**Arabidopsis thaliana PAD1 – Proteasome subunit alpha type-7-A**

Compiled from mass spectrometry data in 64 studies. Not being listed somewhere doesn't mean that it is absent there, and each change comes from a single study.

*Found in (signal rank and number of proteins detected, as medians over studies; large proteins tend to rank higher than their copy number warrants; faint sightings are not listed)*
root: #470 of 5700 (6 studies, 340 to 550)
cell suspension culture: #430 of 4800 (1 study)
dry seed: #360 of 2800 (1 study)
embryo: #310 of 1900 (1 study)
cultured cells: #510 of 4700 (2 studies, 390 to 640)
leaf epidermis (Arabidopsis thaliana with Fusarium graminearum): #510 of 3600 (1 study)
seedling: #600 of 4000 (17 studies, middle half 420 to 720)
shoot: #700 of 4400 (5 studies, 320 to 1100)
seedling (Arabidopsis thaliana with Actinacidiphila cocklensis): #540 of 2400 (1 study)
seedling (Arabidopsis thaliana with Actinacidiphila bryophytorum): #550 of 2400 (1 study)
leaf epidermis: #700 of 3700 (1 study)
seed: #830 of 4600 (2 studies, 220 to 1400)
rosette: #620 of 2500 (5 studies, 370 to 960)
mature pollen: #770 of 3700 (1 study)
whole plant: #1000 of 4600 (5 studies, 500 to 1900)
leaf: #830 of 2500 (11 studies, middle half 520 to 1300)

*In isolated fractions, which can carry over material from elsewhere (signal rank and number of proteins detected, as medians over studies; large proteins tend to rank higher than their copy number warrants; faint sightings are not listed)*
cell suspension culture, soluble fraction: #340 of 6000 (1 study)
hypocotyl, cytosol: #330 of 2900 (1 study)
leaf apoplast, apoplastic fluid: #300 of 1800 (1 study)
rosette, apoplast: #230 of 820 (1 study)
leaf apoplast, apoplastic fluid (Arabidopsis thaliana with Albugo laibachii): #380 of 2000 (1 study)
leaf apoplast, apoplastic fluid (Arabidopsis thaliana with Albugo candida): #400 of 2000 (1 study)
cotyledon, soluble fraction: #390 of 1800 (1 study)
leaf, membranes: #540 of 2600 (1 study)
inflorescence, nuclei-enriched extract: #610 of 3200 (1 study)
seed, monosomes: #1400 of 6300 (1 study)
seed, polysomes: #1700 of 6400 (1 study)

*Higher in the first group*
seeds of Arabidopsis thaliana accession Cvi-0 vs seeds of Arabidopsis thaliana accession Col-0; Cvi-0 vs Col-0, imbibed seeds, monosomal fraction: 2.3× (n=3)
seedlings of Arabidopsis thaliana Col-0; 150 mM NaCl for 2 days vs untreated, in Col-0: 1.6× (n=3)
Arabidopsis thaliana plants; carbon starvation vs control with carbon, in atg5 knockout: 1.6× (n=4)
Arabidopsis thaliana plants; carbon starvation vs control with carbon, in atg7 knockout: 1.9× (n=4)
Arabidopsis thaliana plants; carbon starvation vs control with carbon, in atg8 nine-gene mutant: 2.2× (n=4)

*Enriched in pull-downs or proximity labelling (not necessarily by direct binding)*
affinity purifications from Arabidopsis thaliana seedlings; PAG1 pull-down vs untagged Col-0 control, both with ATP: 15× (n=3)
affinity purifications from Arabidopsis thaliana seedlings; RPT4a pull-down vs untagged Col-0 control, both with ATP: 12× (n=3)
anti-HA immunoprecipitates from Arabidopsis thaliana seedlings; 3HA-FBW2 pull-down vs Col-0 control: quantified only in FBW2 bait (n=4)
anti-HA immunoprecipitates from Arabidopsis thaliana seedlings; 3HA-FBW2 pull-down in ago1-27 mutant vs Col-0 control: quantified only in FBW2 in ago1-27 (n=4)
anti-GFP pull-downs from 7-day-old Arabidopsis thaliana seedlings expressing AP-3β-GFP vs anti-GFP pull-downs from 7-day-old Arabidopsis thaliana seedlings expressing GFP; AP-3β-GFP pull-down vs GFP alone: quantified only in AP-3β-GFP (n=2)

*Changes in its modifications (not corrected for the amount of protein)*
K188 ubiquitination (K-ε-GG) (P30186): 10-day-old Arabidopsis thaliana seedlings; dexamethasone (10 µM, 6 h, VND7 induction) vs mock, in VND7-VP16-GR line: quantified only in VND7 mock (n=4)
K29 ubiquitination (K-ε-GG) (P30186): 10-day-old Arabidopsis thaliana seedlings; dexamethasone (10 µM, 6 h, VND7 induction) vs mock, in VND7-VP16-GR line: 2× higher (n=4)
K53 ubiquitination (K-ε-GG) (P30186): 10-day-old Arabidopsis thaliana seedlings; dexamethasone (10 µM, 6 h, VND7 induction) vs mock, in VND7-VP16-GR line: 2× higher (n=4)